Title: Uncharacterized protein LOC641325 precursor (zgc:158580) in Danio rerio

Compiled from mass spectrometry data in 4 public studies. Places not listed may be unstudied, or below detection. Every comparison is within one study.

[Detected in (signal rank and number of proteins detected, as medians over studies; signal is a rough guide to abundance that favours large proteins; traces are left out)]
gastrointestinal tract; no. 200 of 1700 (1 study)
testis; no. 180 of 1100 (1 study)
embryo; no. 660 of 1500 (1 study)
liver; no. 1400 of 5200 (1 study)